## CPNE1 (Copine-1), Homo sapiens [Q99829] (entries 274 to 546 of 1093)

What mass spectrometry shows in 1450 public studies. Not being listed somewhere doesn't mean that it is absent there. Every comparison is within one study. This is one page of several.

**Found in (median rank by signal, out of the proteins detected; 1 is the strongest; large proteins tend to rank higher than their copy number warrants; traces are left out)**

* SiHa cells [no. 480 of 1400 (1 study)]
* LGG275 astrocytoma cells [no. 930 of 5300 (1 study)]
* 1321N1 cells [no. 1300 of 11000 (1 study)]
* skin tumor [no. 1000 of 6500 (1 study)]
* THP-1 cells (Homo sapiens with Semliki Forest virus) [no. 900 of 4900 (1 study)]
* gingival crevicular fluid (Homo sapiens with microbial community) [no. 630 of 2500 (1 study)]
* fibroblastic foci [no. 570 of 2000 (2 studies, 430 to 720)]
* MDA-MB-435 cells [no. 580 of 2000 (1 study)]
* colorectal tumor [no. 810 of 4000 (5 studies, 580 to 890)]
* RT-112 cells [no. 650 of 2600 (2 studies, 620 to 680)]
* trigeminal ganglion [no. 620 of 2300 (1 study)]
* bone marrow plasma cells [no. 910 of 4900 (2 studies, 730 to 1100)]
* organotypic epidermis [no. 1100 of 6700 (1 study)]
* CD8+ CAR-T cells [no. 1000 of 6400 (1 study)]
* OCI cells [no. 700 of 2900 (1 study)]
* Hs 578T cells [no. 980 of 5600 (2 studies, 890 to 1100)]
* intrahepatic cholangiocarcinoma cell lines [no. 680 of 2700 (1 study)]
* Ewing sarcoma xenograft tumors (Homo sapiens with Mus musculus) [no. 980 of 5600 (1 study)]
* LM3 cells [no. 950 of 5300 (1 study)]
* pancreatic duct-like organoids [no. 940 of 5200 (2 studies, 870 to 1000)]
* HUVEC [no. 1000 of 6000 (7 studies, 530 to 2000)]
* HFFF-TERT fibroblasts (Homo sapiens with Vaccinia virus) [no. 1100 of 6900 (2 studies, 910 to 1300)]
* AML cells [no. 1000 of 5800 (4 studies, 370 to 2400)]
* tumor [no. 1000 of 6200 (1 study)]
* WI-38 cells [no. 660 of 2500 (1 study)]
* 2-cell embryo [no. 1000 of 6100 (1 study)]
* neurons [no. 1000 of 5800 (1 study)]
* mobilized peripheral blood CD34+ cells [no. 1200 of 8300 (1 study)]
* MEG-01 cells [no. 1100 of 7300 (2 studies, 1000 to 1200)]
* NT2-D1 cells [no. 920 of 4800 (1 study)]
* iPSC-derived neurons [no. 1100 of 6800 (6 studies, 560 to 3200)]
* mature monocyte-derived dendritic cells [no. 820 of 3800 (1 study)]
* macrophages [no. 800 of 3600 (2 studies, 670 to 930)]
* BEAS-2B cells [no. 960 of 5100 (2 studies, 560 to 1400)]
* AMO-1 cells [no. 840 of 3900 (2 studies, 550 to 1100)]
* Flp-In T-REx 293 cells [no. 1200 of 8300 (1 study)]
* aortic smooth muscle cells [no. 970 of 5300 (1 study)]
* gastric tumor stroma [no. 530 of 1500 (1 study)]
* KARPAS-45 cells [no. 780 of 3400 (1 study)]
* LNCaP AI cells [no. 1100 of 6700 (1 study)]
* BT-549 cells [no. 1000 of 5900 (4 studies, 570 to 1600)]
* dermal fibroblasts [no. 980 of 5300 (10 studies, middle half 760 to 1500)]
* cortical organoids [no. 940 of 4800 (5 studies, 610 to 2900)]
* tonsil [no. 810 of 3600 (2 studies, 790 to 830)]
* pancreatic β-like cell spheroids [no. 660 of 2400 (1 study)]
* ALL-SIL cells [no. 780 of 3300 (1 study)]
* DKFZ-BT66 cells [no. 1000 of 5700 (1 study)]
* mature scar [no. 510 of 1400 (1 study)]
* myoblasts [no. 710 of 2700 (2 studies, 630 to 780)]
* pancreatic tumor [no. 980 of 5100 (4 studies, 940 to 1100)]
* valve interstitial cells [no. 1200 of 7600 (1 study)]
* neural stem cells [no. 1300 of 8400 (2 studies, 1000 to 1500)]
* cardiac fibroblasts [no. 860 of 3900 (1 study)]
* WM239A cells [no. 1200 of 7200 (1 study)]
* HPB-ALL cells [no. 790 of 3200 (1 study)]
* BE(2)-C cells [no. 1000 of 5400 (2 studies, 740 to 1300)]
* HGEK-16 gingival keratinocytes (Homo sapiens with Aggregatibacter actinomycetemcomitans) [no. 800 of 3300 (1 study)]
* podocytes [no. 720 of 2700 (2 studies, 670 to 760)]
* SW480 and SW620 cells [no. 840 of 3700 (1 study)]
* metastatic pancreatic ductal adenocarcinoma tumor [no. 1200 of 7000 (1 study)]
* JSQ-3 cells [no. 790 of 3300 (1 study)]
* OCI-AML3 cells [no. 920 of 4300 (3 studies, 510 to 930)]
* glomeruli [no. 860 of 3800 (2 studies, 660 to 1100)]
* RKO cells [no. 1000 of 5200 (9 studies, middle half 830 to 1400)]
* LN-18 cells [no. 660 of 2300 (1 study)]
* endometrial organoids [no. 450 of 1100 (1 study)]
* cervical squamous cell carcinoma cells [no. 1100 of 6300 (1 study)]
* UT-7 cells [no. 1100 of 5900 (1 study)]
* LOUCY cells [no. 840 of 3600 (1 study)]
* dermis [no. 700 of 2500 (2 studies, 620 to 790)]
* HFF-1 cells (Homo sapiens with Human betaherpesvirus 5) [no. 1000 of 5100 (1 study)]
* HFFF-TERT fibroblasts (Homo sapiens with Human betaherpesvirus 5) [no. 1200 of 7000 (2 studies, 860 to 1500)]
* iris [no. 740 of 2800 (1 study)]
* Huh7 cells (Homo sapiens with Severe acute respiratory syndrome coronavirus 2) [no. 1100 of 5900 (2 studies, 840 to 1300)]
* THP-1 macrophages (Homo sapiens with Vaccinia virus) [no. 1200 of 7200 (1 study)]
* SeAx cells [no. 830 of 3500 (1 study)]
* RPE1 cells [no. 780 of 3000 (5 studies, 610 to 1200)]
* myoblasts (Homo sapiens with Zika virus) [no. 810 of 3300 (1 study)]
* ABC-1 cells [no. 820 of 3300 (1 study)]
* coronary artery smooth muscle cells [no. 860 of 3600 (2 studies, 770 to 940)]
* THP-1 macrophages [no. 900 of 4000 (10 studies, middle half 730 to 960)]
* UMRC-2 cells [no. 700 of 2400 (1 study)]
* Hep3B2.1-7 cells [no. 1200 of 6600 (1 study)]
* naive B cells [no. 820 of 3300 (2 studies, 730 to 910)]
* brown adipocytes [no. 790 of 3100 (1 study)]
* CHP-212 cells [no. 630 of 1900 (1 study)]
* pluripotent stem cell-derived neurons [no. 920 of 4100 (1 study)]
* fibroblasts (Homo sapiens with Human betaherpesvirus 5) [no. 1200 of 6900 (1 study)]
* monocyte-derived macrophages [no. 1000 of 5000 (8 studies, middle half 660 to 1300)]
* craniopharyngioma [no. 870 of 3600 (1 study)]
* VL-17A cells [no. 1100 of 6100 (1 study)]
* 92-1 cells [no. 790 of 2900 (1 study)]
* Ishikawa cells [no. 1100 of 5400 (2 studies, 420 to 1700)]
* breast tumor [no. 810 of 3100 (8 studies, middle half 570 to 970)]
* lung alveoli [no. 600 of 1700 (1 study)]
* HGEK-16 gingival keratinocytes (Homo sapiens with Aggregatibacter aphrophilus) [no. 840 of 3300 (1 study)]
* NCM460 cells [no. 540 of 1300 (1 study)]
* MCF10A cells [no. 980 of 4500 (10 studies, middle half 770 to 1400)]
* ARPE-19 cells [no. 1200 of 6600 (2 studies, 960 to 1400)]
* skull [no. 950 of 4200 (2 studies, 930 to 970)]
* iPSC-derived cortical neurons [no. 1100 of 5500 (2 studies, 600 to 1600)]
* substantia nigra [no. 1100 of 5200 (1 study)]
* NBL-S cells [no. 920 of 3900 (1 study)]
* red blood cells [no. 420 of 840 (3 studies, 310 to 500)]
* MOLT-16 cells [no. 850 of 3400 (1 study)]
* tumor-associated macrophages [no. 1000 of 4700 (2 studies, 670 to 1300)]
* pelvis [no. 1100 of 5400 (1 study)]
* Huh7 cells (Homo sapiens with Poliovirus) [no. 620 of 1800 (1 study)]
* HGEK-16 gingival keratinocytes [no. 820 of 3100 (1 study)]
* SK-N-BE(2)-C cells [no. 1000 of 4700 (1 study)]
* B cells [no. 790 of 2900 (3 studies, 680 to 1700)]
* embryoid bodies [no. 1300 of 7200 (1 study)]
* prostate cancer cells [no. 1200 of 7100 (3 studies, 1000 to 3000)]
* THP-1 cells (Homo sapiens with Mycobacterium marinum) [no. 820 of 3100 (1 study)]
* bone marrow mesenchymal stromal cells [no. 1000 of 4800 (2 studies, 700 to 1400)]
* anterior lens capsule [no. 1100 of 5500 (1 study)]
* NALM-6 cells [no. 1400 of 8100 (1 study)]
* femoral artery [no. 910 of 3600 (1 study)]
* A549 cells (Homo sapiens with Influenza B virus) [no. 1100 of 5300 (1 study)]
* paraganglioma [no. 890 of 3500 (1 study)]
* PLB-985 cells [no. 1200 of 5900 (1 study)]
* fibroblasts (Homo sapiens with human cytomegalovirus) [no. 1200 of 6600 (1 study)]
* mammary xenograft tumor (Homo sapiens with Mus musculus) [no. 1400 of 8100 (1 study)]
* mitral valve [no. 820 of 3000 (1 study)]
* iPSC-derived endothelial cells [no. 1200 of 6700 (1 study)]
* T47D cells [no. 980 of 4200 (8 studies, middle half 700 to 1100)]
* skin mast cells [no. 820 of 2900 (1 study)]
* MKN cells [no. 720 of 2200 (1 study)]
* epidermal keratinocytes [no. 770 of 2600 (2 studies, 760 to 780)]
* Caki-2 cells [no. 700 of 2100 (2 studies, 480 to 910)]
* iPSC-derived cardiomyocyte differentiation culture [no. 1000 of 4400 (1 study)]
* OCI-AML2 cells [no. 1100 of 5200 (2 studies, 840 to 1400)]
* induced neurons [no. 1200 of 5900 (5 studies, 610 to 1300)]
* germinal vesicle oocytes [no. 1200 of 6000 (1 study)]
* tumor interstitial fluid [no. 570 of 1400 (2 studies, 320 to 810)]
* KGN cells [no. 980 of 4100 (3 studies, 600 to 1000)]
* Kasumi-1 cells [no. 1000 of 4500 (3 studies, 900 to 2700)]
* neural progenitor cells [no. 1200 of 5700 (5 studies, 200 to 2100)]
* HCC1937 cells [no. 980 of 4100 (1 study)]
* cholangiocytes [no. 1300 of 7500 (1 study)]
* mature monocyte-derived dendritic cells (Homo sapiens with human herpesvirus 1) [no. 950 of 3800 (1 study)]
* HEK293 cells [no. 1200 of 5500 (51 studies, middle half 930 to 1400)]
* stem cell-derived cardiomyocyte aggregates [no. 980 of 4000 (1 study)]
* CFPAC-1 cells [no. 720 of 2200 (2 studies, 470 to 980)]
* LPS141 cells [no. 1300 of 6600 (1 study)]
* KCNR cells [no. 1500 of 8700 (1 study)]
* bone marrow [no. 970 of 3800 (2 studies, 870 to 1100)]
* colorectal adenoma [no. 1100 of 5200 (2 studies)]
* activated CD4+ T cells [no. 920 of 3400 (1 study)]
* Ramos cells [no. 1000 of 4500 (5 studies, 770 to 1500)]
* teratoma [no. 920 of 3400 (1 study)]
* iPSC-derived cardiomyocytes [no. 1100 of 4600 (8 studies, middle half 930 to 1400)]
* myocardium [no. 840 of 2800 (1 study)]
* SK-N-BE(2) cells (Homo sapiens with Human alphaherpesvirus 3) [no. 1200 of 5600 (1 study)]
* cytotrophoblast progenitor cells [no. 850 of 2900 (1 study)]
* adipocytes [no. 960 of 3700 (2 studies, 820 to 1100)]
* 2102Ep cells [no. 900 of 3200 (1 study)]
* kidney tubular epithelial cells [no. 1500 of 9200 (1 study)]
* OCI-AML5 cells [no. 1200 of 5900 (1 study)]
* brain [no. 1100 of 4700 (5 studies, 440 to 2600)]
* HGEK-16 gingival keratinocytes (Homo sapiens with Aggregatibacter aphrophilus with Aggregatibacter actinomycetemcomitans) [no. 920 of 3300 (1 study)]
* Huh7 cells (Homo sapiens with Zika virus) [no. 680 of 1800 (1 study)]
* urothelial tumoroids [no. 990 of 3800 (1 study)]
* SW1710 cells [no. 800 of 2500 (1 study)]
* keratinocytes [no. 1000 of 4100 (6 studies, 360 to 1300)]
* induced pluripotent stem cells [no. 1400 of 7200 (19 studies, middle half 960 to 1600)]
* monocyte-derived mature dendritic cells (Homo sapiens with Human alphaherpesvirus 1) [no. 1000 of 3900 (1 study)]
* fibroblasts [no. 1300 of 6800 (5 studies, 420 to 2200)]
* internal thoracic artery endothelial cells [no. 880 of 3000 (1 study)]
* synovial fibroblasts [no. 1000 of 4100 (2 studies, 610 to 1400)]
* monocyte-derived mature dendritic cells [no. 1000 of 3900 (1 study)]
* lymphoblastoid cells [no. 970 of 3600 (2 studies, 840 to 1100)]
* RERF-LC-KJ cells [no. 920 of 3300 (1 study)]
* MUTZ-3 cells [no. 1000 of 4200 (1 study)]
* NB1 cells [no. 1500 of 8300 (2 studies, 710 to 2200)]
* transplanted colon organoids [no. 1100 of 4700 (1 study)]
* KM12L4a cells [no. 1200 of 5600 (1 study)]
* HEK293T cells [no. 1200 of 5400 (44 studies, middle half 910 to 1500)]
* mammary gland [no. 500 of 950 (1 study)]
* iPSC-derived astrocytes [no. 1300 of 6800 (4 studies, 590 to 2400)]
* SK-MEL-2 cells [no. 1300 of 6600 (1 study)]
* umbilical vein endothelial cells [no. 1000 of 4100 (6 studies, 840 to 1300)]
* patient-derived tumoroids [no. 1300 of 6600 (1 study)]
* breast [no. 780 of 2300 (6 studies, 320 to 1000)]
* neuroblastoma cells [no. 790 of 2300 (2 studies, 460 to 1100)]
* Huh7 cells (Homo sapiens with Dengue virus) [no. 700 of 1800 (1 study)]
* MEL202 R625G-DEG cells [no. 1500 of 7900 (1 study)]
* MO3.13 cells [no. 740 of 2000 (3 studies, 390 to 900)]
* iPSC-derived myoblasts [no. 1300 of 5700 (1 study)]
* LNCaP cells [no. 1200 of 5000 (8 studies, middle half 990 to 1700)]
* kidney organoids [no. 1000 of 3800 (2 studies, 750 to 1300)]
* HPNE cells [no. 1200 of 4900 (1 study)]
* iPSC-derived neural cells [no. 1500 of 8300 (1 study)]
* MDA-MB-468 cells [no. 1200 of 5600 (5 studies, 1000 to 1900)]
* reticulocytes [no. 570 of 1200 (1 study)]
* infrarenal aorta [no. 810 of 2300 (1 study)]
* MelJuSo cells [no. 1200 of 5000 (2 studies, 450 to 1900)]
* SU.86.86 cells [no. 1500 of 7900 (1 study)]
* OVCAR-8 cells [no. 1300 of 6000 (3 studies, 1100 to 2300)]
* peripheral blood leukocytes [no. 1100 of 4100 (1 study)]
* SUM159PT cells [no. 1300 of 5600 (5 studies, 920 to 1600)]
* pelvis bone marrow [no. 1300 of 5500 (1 study)]
* mammary epithelial and breast cancer cell lines [no. 1100 of 4300 (1 study)]
* bronchoalveolar lavage fluid [no. 750 of 2000 (3 studies, 460 to 1100)]
* foreskin fibroblasts [no. 930 of 3000 (3 studies, 800 to 1700)]
* iPSC-derived cardiac cells [no. 1400 of 6800 (1 study)]
* sonicate fluid [no. 890 of 2700 (1 study)]
* coronary artery endothelial cells [no. 1100 of 3900 (4 studies, 810 to 1700)]
* metastatic tumor [no. 780 of 2100 (1 study)]
* MAST109 cells [no. 1600 of 8700 (1 study)]
* Huh7 cells (Homo sapiens with SARS coronavirus) [no. 1400 of 6500 (1 study)]
* lung tumor [no. 1200 of 4700 (5 studies, 740 to 1500)]
* sputum [no. 800 of 2200 (2 studies, 350 to 1300)]
* endothelial cells [no. 880 of 2700 (2 studies, 640 to 1100)]
* urinary bladder [no. 950 of 3100 (2 studies, 640 to 1300)]
* Jurkat cells [no. 1300 of 5900 (18 studies, middle half 1100 to 1800)]
* meninges [no. 970 of 3100 (1 study)]
* HCC38 cells [no. 540 of 960 (1 study)]
* limbal epithelial stem cells [no. 1100 of 4100 (1 study)]
* aortic endothelial cells [no. 1400 of 6100 (2 studies, 640 to 2100)]
* meningioma [no. 700 of 1600 (2 studies, 470 to 920)]
* maternal-fetal contact region [no. 610 of 1200 (1 study)]
* HaCaT cells [no. 1000 of 3200 (8 studies, middle half 710 to 1500)]
* midbrain organoids [no. 1200 of 4400 (2 studies, 990 to 1300)]
* SU-DIPGXIII cells [no. 900 of 2600 (1 study)]
* RPTEC/TERT1 cells [no. 1000 of 3300 (2 studies, 900 to 1100)]
* HPAF-II cells [no. 920 of 2700 (3 studies, 540 to 1100)]
* carotid atherosclerotic plaque [no. 1200 of 4400 (1 study)]
* cortical plate [no. 900 of 2600 (1 study)]
* tear fluid [no. 970 of 3000 (5 studies, 810 to 1400)]
* MRC-5 cells [no. 860 of 2400 (2 studies, 840 to 890)]
* lung microvascular endothelial cells [no. 1200 of 4600 (1 study)]
* hTERT RPE-1 cells [no. 1500 of 7100 (3 studies, 1000 to 1800)]
* HLE-B3 cells [no. 1200 of 4600 (1 study)]
* rectal cancer [no. 1100 of 4000 (1 study)]
* prostate cancer organoids [no. 1500 of 7100 (1 study)]
* bone marrow stromal stem cells [no. 1100 of 3700 (1 study)]
* AsPC-1 cells [no. 1100 of 4000 (3 studies, 970 to 2300)]
* OMM2.5 cells [no. 1000 of 3400 (1 study)]
* A549 cells [no. 1400 of 6300 (25 studies, middle half 970 to 1800)]
* ECRF24 cells [no. 1000 of 3300 (1 study)]
* SF188 cells [no. 950 of 2800 (1 study)]
* U1 cells (Homo sapiens with Human immunodeficiency virus 1) [no. 1400 of 6400 (1 study)]
* A549-hACE2 cells [no. 1500 of 6700 (1 study)]
* endometrial stromal cells [no. 640 of 1300 (1 study)]
* T cells [no. 1100 of 3700 (7 studies, 700 to 1400)]
* leukocytes [no. 540 of 880 (1 study)]
* urothelial tumor cells [no. 1100 of 3700 (1 study)]
* LUHMES cells [no. 1200 of 4700 (2 studies, 1100 to 1400)]
* RPMI-8226 cells [no. 1400 of 6200 (2 studies, 1000 to 1900)]
* skin dermal-epidermal junction [no. 550 of 920 (1 study)]
* colon [no. 1200 of 4400 (7 studies, 870 to 1600)]
* ovary [no. 1100 of 3600 (2 studies, 990 to 1200)]
* gingival crevicular fluid [no. 540 of 880 (1 study)]
* spleen [no. 1000 of 3200 (1 study)]
* skin [no. 1000 of 3200 (10 studies, middle half 780 to 1400)]
* MM.1S cells [no. 1400 of 5600 (8 studies, middle half 1100 to 1500)]
* PeTa cells [no. 1100 of 3700 (1 study)]
* C-28/I2 cells [no. 1100 of 3800 (1 study)]
* N/TERT keratinocytes [no. 1300 of 4700 (1 study)]
* MCF7-TR cells [no. 1000 of 3100 (1 study)]
* HFE145 cells [no. 900 of 2400 (1 study)]
* stratum corneum [no. 1100 of 3500 (1 study)]
* NUGC cells [no. 880 of 2200 (1 study)]
* U937 cells [no. 1400 of 5400 (6 studies, 400 to 2000)]
* HSB-2 cells [no. 1100 of 3300 (1 study)]
* embryo [no. 640 of 1200 (1 study)]
* bile duct [no. 1300 of 4600 (1 study)]
* HPDE cells [no. 940 of 2500 (1 study)]
* SQ20B cells [no. 1100 of 3200 (1 study)]
* colon submucosa/wall [no. 1000 of 3000 (1 study)]
* glomerulus [no. 800 of 1800 (4 studies, 130 to 1200)]
* SNU-C5 cells (Homo sapiens with Escherichia coli) [no. 1800 of 9100 (1 study)]